## Zinc finger protein 120 (Zfp120), Mus musculus

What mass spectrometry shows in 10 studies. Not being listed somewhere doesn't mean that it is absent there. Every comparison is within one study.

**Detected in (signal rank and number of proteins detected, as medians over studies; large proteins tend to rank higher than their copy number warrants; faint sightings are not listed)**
• embryonic stem cells: no. 3500 of 6100 (5 studies, 2600 to 4800)
• lung adenocarcinoma cells: no. 3700 of 5500 (1 study)

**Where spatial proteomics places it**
• nucleus, non-chromatin: E14TG2a cells

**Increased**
• B cells purified from lymph nodes of adult C57BL/6 mice; anti-CD40 (40 h) vs naive: quantified only in CD40 (n=3)

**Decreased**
• kidney of C57BL/6J mice; 4 weeks vs 1 week of age: 2.8-fold (n=10)

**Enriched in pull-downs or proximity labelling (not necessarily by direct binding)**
• anti-HA pull-downs from mouse B3 pre-B cells; HA-IKZF1 wild-type pull-down vs control cells pull-down: quantified only in IKZF1 wild type (n=3)